## Homo sapiens ZNF580, Zinc finger protein 580

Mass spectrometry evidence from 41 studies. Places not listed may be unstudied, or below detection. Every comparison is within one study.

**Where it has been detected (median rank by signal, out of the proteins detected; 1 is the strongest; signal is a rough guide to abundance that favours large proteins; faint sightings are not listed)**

- MD55A3 cells	#3400 of 7700 (1 study)
- CD4+ T cells	#3800 of 7700 (1 study)
- cancer cell lines	#3800 of 7300 (1 study)
- D283 Med cells	#4900 of 9600 (1 study)
- SEM cells	#4600 of 8100 (1 study)
- A2780 cells	#4700 of 7600 (2 studies, 4400 to 5000)
- HEK293 cells	#4800 of 7300 (4 studies, 4700 to 6900)
- BLM cells	#5000 of 7700 (1 study)
- U2OS cells	#5100 of 7400 (1 study)
- NCI-H2030 cells	#5300 of 7900 (1 study)
- LS180 cells	#6200 of 11000 (1 study)
- MEL202 R625G-DEG cells	#5400 of 7900 (1 study)
- SK-MEL-147 cells	#5500 of 8000 (1 study)
- HEK293T cells	#6400 of 9600 (3 studies, 2900 to 6400)
- SK-MEL-28 cells	#6800 of 11000 (1 study)
- HCT116 cells	#6300 of 9300 (2 studies, 5200 to 7400)
- MDA-MB-468 cells	#6900 of 11000 (1 study)
- Merkel cell carcinoma xenograft tumor (Homo sapiens with Mus musculus)	#6900 of 11000 (1 study)
- 1321N1 cells	#7300 of 11000 (1 study)

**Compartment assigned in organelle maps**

- nucleus	HEK293 cells, iNeurons
- nucleus/chromatin	U2OS cells
- nucleosol	MCF7 cells

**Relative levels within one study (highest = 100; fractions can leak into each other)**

- haematopoietic and lymphoid cancer cell lines 100, autonomic ganglia cancer cell lines 96, bone cancer cell lines 74, ovary cancer cell lines 74, down to biliary tract cancer cell lines 26
- HCC2157 cells 100, SUM185PE cells 76, BT-549 cells 74, MDA-MB-231 cells 72, down to HCC1937 cells 54
- fractions of neural stem cells: nucleus 100, whole 27, cytosol 8

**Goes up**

- human HCT-116 colon cancer cells; CB039 (24 h) vs DMSO: 1.6x (n=4)
- human HEK293T cells; cysteine-free medium vs complete medium (24 h): 2.3x (n=4)
- human HEK293T cells; MG132 vs DMSO in cysteine-free medium: 1.9x (n=4)
- human IMR90 lung fibroblasts; 8 uM Bortezomib (4 h) vs untreated, proliferative cells: 2x (n=4)
- human IMR90 lung fibroblasts; 8 uM Bortezomib (4 h) vs untreated, senescent cells: 2.4x (n=4)
- human induced pluripotent stem cells differentiated into keratinocytes in culture; passage 0 vs day 17 of differentiation: 1.6x (n=5)
- human KOLF2.1J iPSCs differentiated into neurons in culture; day 3 of neuronal differentiation vs undifferentiated iPSCs: 1.6x (n=5)
- human Ff-I01 iPSCs differentiated into hepatocyte-like cells in 2D culture; day 9 of differentiation vs day 0 iPSCs: 2.8x (n=3)
- human Ff-I01 iPSCs differentiated into hepatocyte-like cells in 2D culture; day 11 of differentiation vs day 0 iPSCs: 2.4x (n=3)
- human MCF7 breast cancer cells; long-term estrogen-deprived (LTED) cells in their own estrogen-free medium vs parental cells in normal medium: 2.4x (n=3)

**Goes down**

- human A375 melanoma cells; riboflavin-deficient vs 1 µM riboflavin medium, 96 h: 1.9x (n=5)
- human A375 melanoma cells; riboflavin-deficient vs 1 µM riboflavin medium, 144 h: 2x (n=5)
- human A549 cells; influenza A virus infection (18 h) vs mock: 1.7x (n=3)
- human HEK293 wild-type cells; hypoxia (1% O2, 1 week) vs normoxia (21% O2): 3.1x (n=3)
- human HEK293T cells; MLN4924 vs DMSO in complete medium: 1.9x (n=4)
- human HEK293T cells; MLN4924 vs DMSO in cysteine-free medium: 1.6x (n=4)
- human HEK293T cells; cysteine-free vs cysteine-containing medium, non-targeting siRNA: 1.6x (n=3)
- human HepG2 hepatoma cells; acetaminophen vs DMSO vehicle: 2.3x (n=3)
- human IMR90 lung fibroblasts; replicative senescence vs proliferative: 1.5x (n=4)
- human induced pluripotent stem cells differentiated into keratinocytes in culture; day 17 of differentiation vs day 0: 1.6x (n=5)
- human SH-SY5Y neuroblastoma cells; differentiation for 10 days vs undifferentiated, wild type: 3x (n=3)
- human SW1222 colorectal cancer cells; hypoxia vs normoxia, both at pH 7.4: 2.6x (n=3)

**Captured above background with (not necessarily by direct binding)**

- anti-TOPBP1 or control IgG pull-downs from human HEK293TN cells; anti-TOPBP1 pull-down vs control IgG pull-down: quantified only in TOPBP1 IP (n=9)

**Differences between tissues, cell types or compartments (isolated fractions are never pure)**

- human neural stem cells; nucleus vs whole cell input: 3.4x higher (n=4)
- human neural stem cells; nucleus vs cytosol: 12x higher (n=4)

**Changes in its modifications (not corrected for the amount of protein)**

- S103 phosphorylation (Q9UK33): human BL-2 Burkitt lymphoma cells; 30 min anti-IgM stimulation vs unstimulated, both with DMSO solvent: 2.4x lower (n=2)
- S15 phosphorylation (Q9UK33): human MIA PaCa-2 cells; 10% serum (10 min) vs untreated: 7.6x lower (n=4)
- S15 phosphorylation (Q9UK33): human pluripotent stem cells differentiating into cerebral organoids; 4 days vs 0 min of differentiation: 1.7x higher (n=4)
- S15 phosphorylation (Q9UK33): human pluripotent stem cells differentiating into cerebral organoids; 8 days vs 0 min of differentiation: 1.6x higher (n=4)